PADI2, Protein-arginine deiminase, Bos taurus

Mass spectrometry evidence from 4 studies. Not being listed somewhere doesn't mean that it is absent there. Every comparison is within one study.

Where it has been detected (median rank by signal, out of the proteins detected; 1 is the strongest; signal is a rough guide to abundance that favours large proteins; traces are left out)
  longissimus thoracis muscle | #360 of 600 (1 study)
  arcuate nucleus | #1200 of 4300 (1 study)
  submandibular gland | #1400 of 3100 (1 study)
  anterior pituitary | #2600 of 3800 (1 study)